## Rhodotorula toruloides RHTO_02321 – Ubiquitin-conjugating enzyme E2 D/E

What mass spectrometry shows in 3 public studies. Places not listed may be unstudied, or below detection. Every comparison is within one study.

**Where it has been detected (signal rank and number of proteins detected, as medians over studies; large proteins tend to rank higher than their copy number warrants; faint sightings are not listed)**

- cultured cells [no. 480 of 2800 (3 studies, 260 to 1800)]

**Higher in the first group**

- Rhodotorula toruloides CBS 14 cells grown in batch bioreactor cultures under nitrogen limitation | xylose vs glucose as sole carbon source | 4.6-fold (n=3)

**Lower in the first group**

- Rhodotorula toruloides cells grown on xylose in batch bioreactors | 120 h stationary phase vs 48 h exponential phase | 1.5-fold (n=3)